Protein abundance in human HEK-293T cells 26 hours after HIV-1 pseudovirion transduction [1-298 of 894]

Human HEK-293T cells were transduced with replication-defective HIV-1-based pseudovirions, using polybrene to aid virion attachment, and collected 26 hours later, a time by which reverse transcription and integration are generally under way. The whole-cell proteome was measured by gel-based LC-MS/MS.

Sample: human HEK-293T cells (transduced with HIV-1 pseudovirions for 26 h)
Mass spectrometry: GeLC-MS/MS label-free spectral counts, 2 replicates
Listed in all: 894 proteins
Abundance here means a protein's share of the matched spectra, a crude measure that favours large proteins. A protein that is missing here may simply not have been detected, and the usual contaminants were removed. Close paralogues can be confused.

Symbol	Accession	Name	Abundance (ppm)	Seen in
HSPD1	P10809	60 kDa heat shock protein, mitochondrial	32000	2/2
ACTG1	P63261	Actin, cytoplasmic 2	23000	2/2
FLNA	P21333	Filamin-A	18000	2/2
ENO1	P06733	Alpha-enolase	17000	2/2
EEF2	P13639	Elongation factor 2	15000	2/2
H2AC12/H2AC11/H2AC18	Q96KK5	Histone H2A type 1-H	11000	2/2
EEF1A1/EEF1A1P5	P68104	Elongation factor 1-alpha 1	11000	2/2
HSPA8	P11142	Heat shock cognate 71 kDa protein	10000	2/2
HSPA1A/HSPA1B	P0DMV8	Heat shock 70 kDa protein 1A	10000	2/2
NPM1	P06748	Nucleophosmin	10000	2/2
TLN1	Q9Y490	Talin-1	9600	2/2
PLEC	Q15149	Plectin	8900	2/2
PPIA	P62937	Peptidyl-prolyl cis-trans isomerase A	8600	2/2
ALDOA	P04075	Fructose-bisphosphate aldolase A	8500	2/2
MYH9	P35579	Myosin-9	8500	2/2
FLNB	O75369	Filamin-B	8400	2/2
HNRNPA2B1	P22626	Heterogeneous nuclear ribonucleoproteins A2/B1	8300	2/2
VIM	P08670	Vimentin	8200	2/2
NCL	P19338	Nucleolin	8000	2/2
CKB	P12277	Creatine kinase B-type	8000	2/2
TUBA1B	P68363	Tubulin alpha-1B chain	7500	2/2
TUBB	P07437	Tubulin beta chain	7200	2/2
PKM	P14618	Pyruvate kinase PKM	7000	2/2
SFPQ	P23246	Splicing factor, proline- and glutamine-rich	6900	2/2
HSP90AB1	P08238	Heat shock protein HSP 90-beta	6800	2/2
GAPDH	P04406	Glyceraldehyde-3-phosphate dehydrogenase	6800	2/2
TPI1	P60174	Triosephosphate isomerase	6400	2/2
HSPA5	P11021	Endoplasmic reticulum chaperone BiP	6100	2/2
H1-4	P10412	Histone H1.4	6100	2/2
FASN	P49327	Fatty acid synthase	5800	2/2
PRDX1	Q06830	Peroxiredoxin-1	5600	2/2
UBA1	P22314	Ubiquitin-like modifier-activating enzyme 1	5500	2/2
PHGDH	O43175	D-3-phosphoglycerate dehydrogenase	5500	2/2
PARP1	P09874	Poly [ADP-ribose] polymerase 1	5500	2/2
NUMA1	Q14980	Nuclear mitotic apparatus protein 1	5300	2/2
SPTAN1	Q13813	Spectrin alpha chain, non-erythrocytic 1	5200	2/2
HNRNPC	P07910	Heterogeneous nuclear ribonucleoproteins C1/C2	5000	2/2
CFL1	P23528	Cofilin-1	4900	2/2
NONO	Q15233	Non-POU domain-containing octamer-binding protein	4900	2/2
RPS27A	P62979	Ubiquitin-ribosomal protein eS31 fusion protein	4800	2/2
EEF1G	P26641	Elongation factor 1-gamma	4700	2/2
HSPA9	GRP75_HUMAN	Stress-70 protein, mitochondrial	4600	2/2
H2BC15	Q99877	Histone H2B type 1-N	4600	1/2
HNRNPU	Q00839	Heterogeneous nuclear ribonucleoprotein U	4500	2/2
YWHAZ	P63104	14-3-3 protein zeta/delta	4500	2/2
MDH2	P40926	Malate dehydrogenase, mitochondrial	4400	2/2
H4C1	P62805	Histone H4	4400	2/2
PRKDC	P78527	DNA-dependent protein kinase catalytic subunit	4300	2/2
HNRNPM	P52272	Heterogeneous nuclear ribonucleoprotein M	4200	2/2
HSP90AA1	P07900	Heat shock protein HSP 90-alpha	4200	2/2
ATP5F1B	P06576	ATP synthase F(1) complex subunit beta, mitochondrial	4200	2/2
HNRNPA1	P09651	Heterogeneous nuclear ribonucleoprotein A1	4100	2/2
TKT	P29401	Transketolase	4100	2/2
KHSRP	Q92945	Far upstream element-binding protein 2	4000	2/2
RPL5	P46777	Large ribosomal subunit protein uL18	4000	2/2
PGK1	P00558	Phosphoglycerate kinase 1	3900	2/2
DYNC1H1	Q14204	Cytoplasmic dynein 1 heavy chain 1	3900	2/2
VCP	P55072	Transitional endoplasmic reticulum ATPase	3900	2/2
SPTBN1	Q01082	Spectrin beta chain, non-erythrocytic 1	3900	2/2
PDIA3	P30101	Protein disulfide-isomerase A3	3700	2/2
HNRNPK	P61978	Heterogeneous nuclear ribonucleoprotein K	3700	2/2
HMGB1	P09429	High mobility group protein B1	3500	2/2
RPS5	P46782	Small ribosomal subunit protein uS7	3400	2/2
RPL4	P36578	Large ribosomal subunit protein uL4	3400	2/2
STIP1	P31948	Stress-induced-phosphoprotein 1	3400	2/2
CCT8	P50990	T-complex protein 1 subunit theta	3300	2/2
YWHAE	P62258	14-3-3 protein epsilon	3300	2/2
CCT2	P78371	T-complex protein 1 subunit beta	3300	2/2
PGAM1	P18669	Phosphoglycerate mutase 1	3300	2/2
RPL24	P83731	Large ribosomal subunit protein eL24	3100	2/2
XRCC6	P12956	X-ray repair cross-complementing protein 6	3100	2/2
DDX17	Q92841	Probable ATP-dependent RNA helicase DDX17	3000	2/2
RPS8	P62241	Small ribosomal subunit protein eS8	3000	2/2
CCT3	P49368	T-complex protein 1 subunit gamma	3000	2/2
MYH10	P35580	Myosin-10	3000	2/2
LDHB	P07195	L-lactate dehydrogenase B chain	3000	2/2
RBMX	P38159	RNA-binding motif protein, X chromosome	3000	2/2
EIF5A	P63241	Eukaryotic translation initiation factor 5A-1	2900	2/2
RPS12	P25398	Small ribosomal subunit protein eS12	2900	2/2
PFN1	P07737	Profilin-1	2800	2/2
TRIM28	Q13263	Transcription intermediary factor 1-beta	2800	2/2
RPL13	P26373	Large ribosomal subunit protein eL13	2800	2/2
PLS3	P13797	Plastin-3	2800	2/2
AK2	P54819	Adenylate kinase 2, mitochondrial	2700	2/2
ATP5F1A	P25705	ATP synthase F(1) complex subunit alpha, mitochondrial	2700	2/2
RPL14	P50914	Large ribosomal subunit protein eL14	2600	2/2
PDIA4	P13667	Protein disulfide-isomerase A4	2500	2/2
ACTN4	O43707	Alpha-actinin-4	2500	2/2
HNRNPH1	P31943	Heterogeneous nuclear ribonucleoprotein H	2500	2/2
SRSF1	Q07955	Serine/arginine-rich splicing factor 1	2500	2/2
RPL19	P84098	Large ribosomal subunit protein eL19	2500	2/2
HSP90B1	P14625	Endoplasmin	2400	2/2
MATR3	P43243	Matrin-3	2400	2/2
PCBP1	Q15365	Poly(rC)-binding protein 1	2300	2/2
PARK7	Q99497	Parkinson disease protein 7	2300	2/2
EEF1D	P29692	Elongation factor 1-delta	2300	2/2
RPS14	P62263	Small ribosomal subunit protein uS11	2300	2/2
RAN	P62826	GTP-binding nuclear protein Ran	2300	2/2
RPL26	P61254	Large ribosomal subunit protein uL24	2300	2/2
RPS6	P62753	Small ribosomal subunit protein eS6	2300	2/2
RPL11	P62913	Large ribosomal subunit protein uL5	2200	2/2
EIF4A1	P60842	Eukaryotic initiation factor 4A-I	2200	2/2
H3C15	Q71DI3	Histone H3.2	2200	2/2
CCT7	Q99832	T-complex protein 1 subunit eta	2200	2/2
RPL10A	P62906	Large ribosomal subunit protein uL1	2200	2/2
YWHAQ	P27348	14-3-3 protein theta	2200	2/2
YWHAB	P31946	14-3-3 protein beta/alpha	2100	2/2
CCT5	P48643	T-complex protein 1 subunit epsilon	2100	2/2
RPS3A	P61247	Small ribosomal subunit protein eS1	2100	2/2
RPS17	P08708	Small ribosomal subunit protein eS17	2100	2/2
TPR	P12270	Nucleoprotein TPR	2100	2/2
NME2	P22392	Nucleoside diphosphate kinase B	2100	2/2
HNRNPAB	Q99729	Heterogeneous nuclear ribonucleoprotein A/B	2100	2/2
HNRNPD	Q14103	Heterogeneous nuclear ribonucleoprotein D0	2000	2/2
GANAB	Q14697	Neutral alpha-glucosidase AB	2000	2/2
HNRNPDL	O14979	Heterogeneous nuclear ribonucleoprotein D-like	2000	2/2
RANBP1	P43487	Ran-specific GTPase-activating protein	2000	2/2
RPS7	P62081	Small ribosomal subunit protein eS7	2000	2/2
RPS20	P60866	Small ribosomal subunit protein uS10	1900	2/2
CACYBP	Q9HB71	Calcyclin-binding protein	1900	2/2
RPL7A	P62424	Large ribosomal subunit protein eL8	1900	2/2
RPS19	P39019	Small ribosomal subunit protein eS19	1900	2/2
RPL6	Q02878	Large ribosomal subunit protein eL6	1900	2/2
IMPDH2	P12268	Inosine-5'-monophosphate dehydrogenase 2	1900	2/2
RPL17	P18621	Large ribosomal subunit protein uL22	1900	2/2
ILF3	Q12906	Interleukin enhancer-binding factor 3	1900	2/2
FLNC	Q14315	Filamin-C	1900	2/2
SND1	Q7KZF4	Staphylococcal nuclease domain-containing protein 1	1800	2/2
RPS11	P62280	Small ribosomal subunit protein uS17	1800	2/2
IGF2BP1	Q9NZI8	Insulin-like growth factor 2 mRNA-binding protein 1	1800	2/2
RPL27A	P46776	Large ribosomal subunit protein uL15	1800	2/2
YARS1	P54577	Tyrosine--tRNA ligase, cytoplasmic	1800	2/2
NASP	P49321	Nuclear autoantigenic sperm protein	1800	2/2
MTHFD1	P11586	C-1-tetrahydrofolate synthase, cytoplasmic	1700	2/2
RPL8	P62917	Large ribosomal subunit protein uL2	1700	2/2
PSMA1	P25786	Proteasome subunit alpha type-1	1700	2/2
VCL	P18206	Vinculin	1700	2/2
RPL23	P62829	Large ribosomal subunit protein uL14	1700	2/2
PCNA	P12004	Proliferating cell nuclear antigen	1700	2/2
HMGB2	P26583	High mobility group protein B2	1700	2/2
EPRS1	P07814	Bifunctional glutamate/proline--tRNA ligase	1700	2/2
XRCC5	P13010	X-ray repair cross-complementing protein 5	1700	2/2
CBX3	Q13185	Chromobox protein homolog 3	1700	2/2
CDC37	Q16543	Hsp90 co-chaperone Cdc37	1700	2/2
PTBP1	P26599	Polypyrimidine tract-binding protein 1	1600	2/2
ATP1A1	P05023	Sodium/potassium-transporting ATPase subunit alpha-1	1600	2/2
H2AZ1	P0C0S5	Histone H2A.Z	1600	2/2
H1-2	P16403	Histone H1.2	1600	2/2
RPL12	P30050	Large ribosomal subunit protein uL11	1600	2/2
DDX21	Q9NR30	Nucleolar RNA helicase 2	1600	2/2
KPNB1	Q14974	Importin subunit beta-1	1600	2/2
RPL7	P18124	Large ribosomal subunit protein uL30	1600	2/2
P4HB	P07237	Protein disulfide-isomerase	1600	2/2
SRSF3	P84103	Serine/arginine-rich splicing factor 3	1500	2/2
POLR2A	P24928	DNA-directed RNA polymerase II subunit RPB1	1500	2/2
EZR	P15311	Ezrin	1500	2/2
EEF1B2	P24534	Elongation factor 1-beta	1500	2/2
SRSF2	Q01130	Serine/arginine-rich splicing factor 2	1500	2/2
EIF3A	Q14152	Eukaryotic translation initiation factor 3 subunit A	1500	2/2
LRRC59	Q96AG4	Leucine-rich repeat-containing protein 59	1500	2/2
RPSA	P08865	Small ribosomal subunit protein uS2	1500	2/2
PGRMC1	O00264	Membrane-associated progesterone receptor component 1	1500	2/2
PA2G4	Q9UQ80	Proliferation-associated protein 2G4	1400	2/2
ST13	P50502	Hsc70-interacting protein	1400	2/2
PTGES3	Q15185	Prostaglandin E synthase 3	1400	2/2
PABPC1	P11940	Polyadenylate-binding protein 1	1400	2/2
LDHA	P00338	L-lactate dehydrogenase A chain	1400	2/2
MYL6	P60660	Myosin light polypeptide 6	1400	2/2
RPL13A	P40429	Large ribosomal subunit protein uL13	1400	2/2
TALDO1	P37837	Transaldolase	1400	2/2
RPL28	P46779	Large ribosomal subunit protein eL28	1400	2/2
CAD	P27708	Multifunctional protein CAD	1400	2/2
RHOA	P61586	Transforming protein RhoA	1400	2/2
RPS2	P15880	Small ribosomal subunit protein uS5	1400	2/2
AARS1	P49588	Alanine--tRNA ligase, cytoplasmic	1400	2/2
RPL18	Q07020	Large ribosomal subunit protein eL18	1400	2/2
SYNCRIP	O60506	Heterogeneous nuclear ribonucleoprotein Q	1400	2/2
CCT6A	P40227	T-complex protein 1 subunit zeta	1300	2/2
DUT	P33316	Deoxyuridine 5'-triphosphate nucleotidohydrolase, mitochondrial	1300	2/2
PAICS	P22234	Bifunctional phosphoribosylaminoimidazole carboxylase/phosphoribosylaminoimidazole succinocarboxamide synthetase	1300	2/2
RPL36	Q9Y3U8	Large ribosomal subunit protein eL36	1300	2/2
GLO1	Q04760	Lactoylglutathione lyase	1300	2/2
RPS3	P23396	Small ribosomal subunit protein uS3	1300	2/2
RPL35	P42766	Large ribosomal subunit protein uL29	1300	2/2
SNU13	P55769	NHP2-like protein 1	1300	2/2
PHB	PHB_HUMAN	Prohibitin	1300	2/2
CCT4	P50991	T-complex protein 1 subunit delta	1300	2/2
TCP1	P17987	T-complex protein 1 subunit alpha	1300	2/2
ERH	P84090	Enhancer of rudimentary homolog	1300	2/2
CYCS	P99999	Cytochrome c	1300	2/2
PRDX6	P30041	Peroxiredoxin-6	1300	2/2
ETFB	P38117	Electron transfer flavoprotein subunit beta	1300	2/2
MACF1	Q9UPN3	Microtubule-actin cross-linking factor 1, isoforms 1/2/3/4/5	1300	2/2
RPL3	P39023	Large ribosomal subunit protein uL3	1300	2/2
YBX1	P67809	Y-box-binding protein 1	1300	2/2
CAPZB	P47756	F-actin-capping protein subunit beta	1300	2/2
PFAS	O15067	Phosphoribosylformylglycinamidine synthase	1200	2/2
UBE2M	P61081	NEDD8-conjugating enzyme Ubc12	1200	2/2
MIF	P14174	Macrophage migration inhibitory factor	1200	2/2
CLTC	Q00610	Clathrin heavy chain 1	1200	2/2
RPS16	P62249	Small ribosomal subunit protein uS9	1200	2/2
SOD1	P00441	Superoxide dismutase [Cu-Zn]	1200	2/2
CANX	P27824	Calnexin	1200	2/2
HNRNPA3	P51991	Heterogeneous nuclear ribonucleoprotein A3	1200	2/2
DDX39B	Q13838	Spliceosome RNA helicase DDX39B	1200	2/2
APRT	P07741	Adenine phosphoribosyltransferase	1200	2/2
RPS4X	P62701	Small ribosomal subunit protein eS4, X isoform	1200	2/2
HNRNPL	P14866	Heterogeneous nuclear ribonucleoprotein L	1200	2/2
GCN1	Q92616	Stalled ribosome sensor GCN1	1100	2/2
AHCY	P23526	Adenosylhomocysteinase	1100	2/2
PDIA6	Q15084	Protein disulfide-isomerase A6	1100	2/2
RPS18	P62269	Small ribosomal subunit protein uS13	1100	2/2
PPP2R1A	P30153	Serine/threonine-protein phosphatase 2A 65 kDa regulatory subunit A alpha isoform	1100	2/2
ERP29	P30040	Endoplasmic reticulum resident protein 29	1100	2/2
SMC1A	Q14683	Structural maintenance of chromosomes protein 1A	1100	2/2
SET	Q01105	Protein SET	1100	2/2
TUBB4B	P68371	Tubulin beta-4B chain	1100	2/2
ACLY	P53396	ATP-citrate synthase	1100	2/2
ARHGDIA	P52565	Rho GDP-dissociation inhibitor 1	1100	2/2
ANXA5	P08758	Annexin A5	1100	2/2
CLIC1	O00299	Chloride intracellular channel protein 1	1100	2/2
HSD17B10	Q99714	3-hydroxyacyl-CoA dehydrogenase type-2	1100	2/2
MCM3	P25205	DNA replication licensing factor MCM3	1100	2/2
HNRNPR	O43390	Heterogeneous nuclear ribonucleoprotein R	1100	2/2
RRBP1	Q9P2E9	Ribosome-binding protein 1	1100	2/2
SF3B2	Q13435	Splicing factor 3B subunit 2	1100	2/2
EIF4G1	Q04637	Eukaryotic translation initiation factor 4 gamma 1	1000	2/2
PCBP2	Q15366	Poly(rC)-binding protein 2	1000	2/2
RUVBL2	Q9Y230	RuvB-like 2	1000	2/2
HPRT1	P00492	Hypoxanthine-guanine phosphoribosyltransferase	1000	2/2
SRSF9	Q13242	Serine/arginine-rich splicing factor 9	1000	2/2
CALR	P27797	Calreticulin	1000	2/2
ATIC	P31939	Bifunctional purine biosynthesis protein ATIC	1000	2/2
RPL23A	P62750	Large ribosomal subunit protein uL23	1000	2/2
TAGLN2	P37802	Transgelin-2	990	2/2
ANXA2	P07355	Annexin A2	980	2/2
RPL32	P62910	Large ribosomal subunit protein eL32	980	2/2
CSE1L	P55060	Exportin-2	980	2/2
HSPA4	P34932	Heat shock 70 kDa protein 4	970	2/2
ALDOC	P09972	Fructose-bisphosphate aldolase C	960	2/2
KIF5B	P33176	Kinesin-1 heavy chain	950	2/2
RPL21	P46778	Large ribosomal subunit protein eL21	950	2/2
NPM3	O75607	Nucleoplasmin-3	940	2/2
G3BP1	Q13283	Ras GTPase-activating protein-binding protein 1	930	2/2
RPL31	P62899	Large ribosomal subunit protein eL31	930	2/2
DHX9	Q08211	ATP-dependent RNA helicase A	910	2/2
SNRNP200	O75643	U5 small nuclear ribonucleoprotein 200 kDa helicase	910	2/2
LUC7L2	Q9Y383	Putative RNA-binding protein Luc7-like 2	900	2/2
PSME3	P61289	Proteasome activator complex subunit 3	900	2/2
PRKCSH	P14314	Glucosidase 2 subunit beta	900	2/2
AMOT	Q4VCS5	Angiomotin	890	2/2
PSMA6	P60900	Proteasome subunit alpha type-6	890	2/2
PSMA5	P28066	Proteasome subunit alpha type-5	890	2/2
GPI	P06744	Glucose-6-phosphate isomerase	890	2/2
RPL29	P47914	Large ribosomal subunit protein eL29	890	2/2
GSTP1	P09211	Glutathione S-transferase P	880	2/2
ACAT1	P24752	Acetyl-CoA acetyltransferase, mitochondrial	880	2/2
EDC4	Q6P2E9	Enhancer of mRNA-decapping protein 4	870	2/2
SLC25A5	P05141	ADP/ATP translocase 2	870	2/2
UCHL1	P09936	Ubiquitin carboxyl-terminal hydrolase isozyme L1	860	2/2
FTSJ3	Q8IY81	pre-rRNA 2'-O-ribose RNA methyltransferase FTSJ3	850	2/2
NUDC	Q9Y266	Nuclear migration protein nudC	850	2/2
BCAS2	O75934	Pre-mRNA-splicing factor SPF27	840	2/2
PDCD6IP	Q8WUM4	Programmed cell death 6-interacting protein	840	2/2
ACP1	P24666	Low molecular weight phosphotyrosine protein phosphatase	840	2/2
PRDX4	Q13162	Peroxiredoxin-4	840	2/2
PRDX2	P32119	Peroxiredoxin-2	840	2/2
SF3B1	O75533	Splicing factor 3B subunit 1	840	2/2
DDX5	P17844	Probable ATP-dependent RNA helicase DDX5	820	2/2
RPL10	P27635	Large ribosomal subunit protein uL16	820	2/2
KHDRBS1	Q07666	KH domain-containing, RNA-binding, signal transduction-associated protein 1	820	2/2
RPL34	P49207	Large ribosomal subunit protein eL34	820	2/2
RPL15	P61313	Large ribosomal subunit protein eL15	820	2/2
HNRNPA0	Q13151	Heterogeneous nuclear ribonucleoprotein A0	810	2/2
RBBP7	Q16576	Histone-binding protein RBBP7	810	2/2
PRPF8	Q6P2Q9	Pre-mRNA-processing-splicing factor 8	810	2/2
CPSF6	Q16630	Cleavage and polyadenylation specificity factor subunit 6	800	2/2
EIF3C	Q99613	Eukaryotic translation initiation factor 3 subunit C	800	2/2
SNW1	Q13573	SNW domain-containing protein 1	800	2/2
FUBP1	Q96AE4	Far upstream element-binding protein 1	790	2/2
SSBP1	Q04837	Single-stranded DNA-binding protein, mitochondrial	790	2/2
FKBP4	Q02790	Peptidyl-prolyl cis-trans isomerase FKBP4	790	2/2
MCM4	P33991	DNA replication licensing factor MCM4	790	2/2
IGF2R	P11717	Cation-independent mannose-6-phosphate receptor	790	2/2
CPS1	P31327	Carbamoyl-phosphate synthase [ammonia], mitochondrial	780	2/2
RTCB	Q9Y3I0	RNA-splicing ligase RtcB homolog	780	2/2
DDX3X	O00571	ATP-dependent RNA helicase DDX3X	770	2/2
PDHB	P11177	Pyruvate dehydrogenase E1 component subunit beta, mitochondrial	770	2/2
RPS27	P42677	Small ribosomal subunit protein eS27	770	2/2
RPS10	P46783	Small ribosomal subunit protein eS10	770	2/2
RPL36A	P83881	Large ribosomal subunit protein eL42	770	2/2
SF3A1	Q15459	Splicing factor 3A subunit 1	760	2/2
PCMT1	P22061	Protein-L-isoaspartate(D-aspartate) O-methyltransferase	750	2/2
RPLP0	P05388	Large ribosomal subunit protein uL10	750	2/2
RARS1	P54136	Arginine--tRNA ligase, cytoplasmic	750	2/2
KTN1	Q86UP2	Kinectin	750	2/2
CAPZA1	P52907	F-actin-capping protein subunit alpha-1	750	2/2
ECHS1	P30084	Enoyl-CoA hydratase, mitochondrial	750	2/2

Large cytoskeletal scaffold proteins such as filamin A and B, talin-1, plectin and non-erythrocytic spectrin rank high; because the counting is based on spectra, very large proteins contribute more peptides per molecule, which lifts their rank. HSP90 alpha and beta, PARP1 and the DNA-dependent protein kinase catalytic subunit (PRKDC) are also prominent.